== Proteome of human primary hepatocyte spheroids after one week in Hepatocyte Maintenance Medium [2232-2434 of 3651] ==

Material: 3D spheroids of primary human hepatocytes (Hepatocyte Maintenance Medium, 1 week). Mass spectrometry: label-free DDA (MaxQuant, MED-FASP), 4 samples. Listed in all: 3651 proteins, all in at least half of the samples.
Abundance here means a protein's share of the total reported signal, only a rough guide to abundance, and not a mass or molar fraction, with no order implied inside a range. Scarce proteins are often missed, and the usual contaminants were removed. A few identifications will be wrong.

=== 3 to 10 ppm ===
- ATP-binding cassette sub-family B member 6 (ABCB6)
- sn-1-specific diacylglycerol lipase ABHD11 (ABHD11)
- Apoptotic chromatin condensation inducer in the nucleus (ACIN1)
- Acetyl-coenzyme A thioesterase (ACOT12)
- Acylphosphatase-2 (ACYP2)
- Adenylosuccinate synthetase isozyme 2 (ADSS2)
- Angiogenin (ANG)
- Annexin A1 (ANXA1)
- AP-3 complex subunit delta-1 (AP3D1)
- Apoptosis inhibitor 5 (API5)
- Amyloid-beta precursor protein (APP)
- ADP-ribosylation factor GTPase-activating protein 2 (ARFGAP2)
- Brefeldin A-inhibited guanine nucleotide-exchange protein 2 (ARFGEF2)
- Rho GTPase-activating protein 35 (ARHGAP35)
- Rho guanine nucleotide exchange factor 10-like protein (ARHGEF10L)
- V-type proton ATPase subunit H (ATP6V1H)
- Ataxin-2-like protein (ATXN2L)
- Lipid droplet-regulating VLDL assembly factor AUP1 (AUP1)
- Apoptosis regulator BAX (BAX)
- Golgi-resident adenosine 3',5'-bisphosphate 3'-phosphatase (BPNT2)
- Lys-63-specific deubiquitinase BRCC36 (BRCC3)
- BRI3-binding protein (BRI3BP)
- BRO1 domain-containing protein BROX (BROX)
- Biotinidase (BTD)
- eIF5-mimic protein 1 (BZW2)
- Complement C1q tumor necrosis factor-related protein 3 (C1QTNF3)
- CD59 glycoprotein (CD59)
- Serine/threonine-protein kinase MRCK beta (CDC42BPB)
- Chromodomain-helicase-DNA-binding protein 4 (CHD4)
- Charged multivesicular body protein 4b (CHMP4B)
- Chromatin target of PRMT1 protein (CHTOP)
- Cytoskeleton-associated protein 5 (CKAP5)
- Cordon-bleu protein-like 1 (COBLL1)
- COP9 signalosome complex subunit 3 (COPS3)
- COP9 signalosome complex subunit 5 (COPS5)
- COP9 signalosome complex subunit 6 (COPS6)
- Ubiquinone biosynthesis O-methyltransferase, mitochondrial (COQ3)
- Cleavage and polyadenylation specificity factor subunit 7 (CPSF7)
- Cysteine and glycine-rich protein 2 (CSRP2)
- Cullin-1 (CUL1)
- Cytochrome b-245 chaperone 1 (CYBC1)
- Cytoplasmic FMR1-interacting protein 1 (CYFIP1)
- CXXC motif containing zinc binding protein (CZIB)
- Aspartate--tRNA ligase, mitochondrial (DARS2)
- DAZ-associated protein 1 (DAZAP1)
- DDB1- and CUL4-associated factor 8 (DCAF8)
- DCN1-like protein 1 (DCUN1D1)
- H/ACA ribonucleoprotein complex subunit DKC1 (DKC1)
- ATP synthase subunit s, mitochondrial (DMAC2L)
- Dynein axonemal heavy chain 3 (DNAH3)
- DnaJ homolog subfamily B member 2 (DNAJB2)
- Dual specificity protein phosphatase 23 (DUSP23)
- Nondiscriminating glutamyl-tRNA synthetase EARS2, mitochondrial (EARS2)
- EF-hand domain-containing protein D2 (EFHD2)
- Eukaryotic translation initiation factor 1 (EIF1/EIF1B)
- Epsin-1 (EPN1)
- Coagulation factor XII (F12)
- Coagulation factor V (F5)
- Coagulation factor VII (F7)
- Protein FAM136A (FAM136A)
- Protein FAM185A (FAM185A)
- Protein FAM8A1 (FAM8A1)
- F-box only protein 6 (FBXO6)
- FYVE, RhoGEF and PH domain-containing protein 4 (FGD4)
- FUN14 domain-containing protein 2 (FUNDC2)
- Ras GTPase-activating protein-binding protein 2 (G3BP2)
- Glucokinase regulatory protein (GCKR)
- Growth/differentiation factor 15 (GDF15)
- Glutamate dehydrogenase 2, mitochondrial (GLUD2)
- Guanine nucleotide-binding protein subunit alpha-11 (GNA11)
- Guanine nucleotide-binding protein-like 1 (GNL1)
- Golgi integral membrane protein 4 (GOLIM4)
- Holocytochrome c-type synthase (HCCS)
- Protein HGH1 homolog (HGH1)
- Hepatocyte growth factor-regulated tyrosine kinase substrate (HGS)
- Heterogeneous nuclear ribonucleoprotein H2 (HNRNPH2)
- Protein Hook homolog 1 (HOOK1)
- HCLS1-binding protein 3 (HS1BP3)
- Interferon-induced 35 kDa protein (IFI35)
- Integrin alpha-6 (ITGA6)
- Integral membrane protein 2B (ITM2B)
- Jupiter microtubule associated homolog 2 (JPT2)
- Katanin p60 ATPase-containing subunit A-like 2 (KATNAL2)
- Uncharacterized protein KIAA2013 (KIAA2013)
- Kinesin-like protein KIF13B (KIF13B)
- Kynurenine--oxoglutarate transaminase 1 (KYAT1)
- Leucine--tRNA ligase, mitochondrial (LARS2)
- Low-density lipoprotein receptor (LDLR)
- LETM1 domain-containing protein 1 (LETMD1)
- Galectin-related protein (LGALSL)
- Lysosomal acid lipase/cholesteryl ester hydrolase (LIPA)
- Apolipoprotein(a) (LPA)
- Acyl-CoA:lysophosphatidylglycerol acyltransferase 1 (LPGAT1)
- Leucine-rich alpha-2-glycoprotein (LRG1)
- Cation-dependent mannose-6-phosphate receptor (M6PR)
- Protein MAL2 (MAL2)
- Microtubule-associated protein 1S (MAP1S)
- Dual specificity mitogen-activated protein kinase kinase 2 (MAP2K2)
- Malonyl-CoA-acyl carrier protein transacylase, mitochondrial (MCAT)
- Enoyl-[acyl-carrier-protein] reductase, mitochondrial (MECR)
- Protein MEMO1 (MEMO1)
- Mitofusin-2 (MFN2)
- Protein MON2 homolog (MON2)
- Multiple PDZ domain protein (MPDZ)
- Large ribosomal subunit protein mL37 (MRPL37)
- Large ribosomal subunit protein mL38 (MRPL38)
- Large ribosomal subunit protein mL46 (MRPL46)
- Small ribosomal subunit protein mS35 (MRPS35)
- NADH-ubiquinone oxidoreductase chain 5 (MT-ND5)
- Metallothionein-1H (MT1H)
- Serine/threonine-protein kinase mTOR (MTOR)
- Exosome RNA helicase MTR4 (MTREX)
- Myb-binding protein 1A (MYBBP1A)
- c-Myc-binding protein (MYCBP)
- Myeloid differentiation primary response protein MyD88 (MYD88)
- Unconventional myosin-Vb (MYO5B)
- N-alpha-acetyltransferase 10 (NAA10)
- NEDD8-activating enzyme E1 regulatory subunit (NAE1)
- ATP-dependent (S)-NAD(P)H-hydrate dehydratase (NAXD)
- Protein NipSnap homolog 2 (NIPSNAP2)
- Nucleoside diphosphate kinase 3 (NME3)
- NmrA-like family domain-containing protein 1 (NMRAL1)
- Nucleolar protein 3 (NOL3)
- 28S rRNA (cytosine(4447)-C(5))-methyltransferase (NOP2)
- Cancer-related nucleoside-triphosphatase (NTPCR)
- Cytosolic Fe-S cluster assembly factor NUBP1 (NUBP1)
- Nucleoside diphosphate-linked moiety X motif 6 (NUDT6)
- Mitochondrial coenzyme A diphosphatase NUDT8 (NUDT8)
- ADP-ribose pyrophosphatase, mitochondrial (NUDT9)
- Nuclear pore complex protein Nup155 (NUP155)
- Nuclear pore complex protein Nup88 (NUP88)
- Prolyl 3-hydroxylase 1 (P3H1)
- Polyadenylate-binding protein 2 (PABPN1/BCL2L2)
- Proliferating cell nuclear antigen (PCNA)
- Programmed cell death protein 5 (PDCD5)
- Peroxisomal membrane protein PEX16 (PEX16)
- Phosphoribosylformylglycinamidine synthase (PFAS)
- Prefoldin subunit 4 (PFDN4)
- Patatin-like phospholipase domain-containing protein 6 (PNPLA6)
- Serine/threonine-protein phosphatase 2A 56 kDa regulatory subunit delta isoform (PPP2R5D)
- Protein phosphatase 3 catalytic subunit alpha (PPP3CA)
- Serine/threonine-protein phosphatase 5 (PPP5C)
- Serine/threonine-protein phosphatase 6 catalytic subunit (PPP6C)
- Guanine nucleotide-exchange factor SEC12 (PREB)
- Prostaglandin F2 receptor negative regulator (PTGFRN)
- Serine/threonine-protein phosphatase 2A activator (PTPA)
- Ras-related protein Rab-13 (RAB13)
- GEL complex subunit OPTI (RAB5IF)
- Geranylgeranyl transferase type-2 subunit alpha (RABGGTA)
- Ran GTPase-activating protein 1 (RANGAP1)
- Rap1 GTPase-GDP dissociation stimulator 1 (RAP1GDS1)
- Ras-related protein Rap-2b (RAP2B/RAP2A)
- Retinoic acid receptor responder protein 2 (RARRES2)
- Ribokinase (RBKS)
- Retinol-binding protein 1 (RBP1)
- Reticulophagy regulator 2 (RETREG2)
- E3 ubiquitin-protein ligase RNF14 (RNF14)
- E3 ubiquitin-protein ligase RNF170 (RNF170)
- Ribosomal protein S6 kinase beta-1 (RPS6KB1)
- RNA 3'-terminal phosphate cyclase (RTCA)
- RUS family member 1 (RUSF1)
- Serine--tRNA ligase, mitochondrial (SARS2)
- Secretory carrier-associated membrane protein 2 (SCAMP2)
- Syntenin-1 (SDCBP)
- SEC14-like protein 4 (SEC14L4)
- Septin-10 (SEPTIN10)
- Splicing factor 3B subunit 5 (SF3B5)
- Sialate O-acetylesterase (SIAE)
- Superkiller complex protein 2 (SKIC2)
- Solute carrier family 22 member 3 (SLC22A3)
- Solute carrier family 22 member 7 (SLC22A7)
- Solute carrier family 25 member 16 (SLC25A16)
- Lysosomal proton-coupled steroid conjugate and bile acid symporter SLC46A3 (SLC46A3)
- Cyclic GMP-AMP phosphodiesterase SMPDL3A (SMPDL3A)
- Sorting nexin-6 (SNX6)
- Sorbin and SH3 domain-containing protein 1 (SORBS1)
- Secreted phosphoprotein 24 (SPP2)
- Double-stranded RNA-binding protein Staufen homolog 1 (STAU1)
- TBC1 domain family member 9B (TBC1D9B)
- FAST kinase domain-containing protein 4 (TBRG4)
- Transmembrane protein 106B (TMEM106B)
- Transmembrane protein 120A (TMEM120A)
- Cell cycle control protein 50A (TMEM30A)
- Thymosin beta-10 (TMSB10)
- Transmembrane and ubiquitin-like domain-containing protein 1 (TMUB1)
- Thioredoxin-related transmembrane protein 2 (TMX2)
- DNA topoisomerase 1 (TOP1)
- Transformer-2 protein homolog beta (TRA2B)
- Transcription intermediary factor 1-beta (TRIM28)
- Tumor susceptibility gene 101 protein (TSG101)
- Thioredoxin domain-containing protein 12 (TXNDC12)
- Splicing factor U2AF 35 kDa subunit (U2AF1)
- Ufm1-specific protease 2 (UFSP2)
- Uridine phosphorylase 1 (UPP1)
- Ubiquitin carboxyl-terminal hydrolase 24 (USP24)
- Protein VAC14 homolog (VAC14)
- Vesicle-associated membrane protein 7 (VAMP7)
- Valine--tRNA ligase, mitochondrial (VARS2)
- Visinin-like protein 1 (VSNL1)
- WW domain-binding protein 2 (WBP2)
- WD repeat-containing protein 87 (WDR87)
- Zinc finger CCCH domain-containing protein 15 (ZC3H15)
- Protein ZNRD2 (ZNRD2)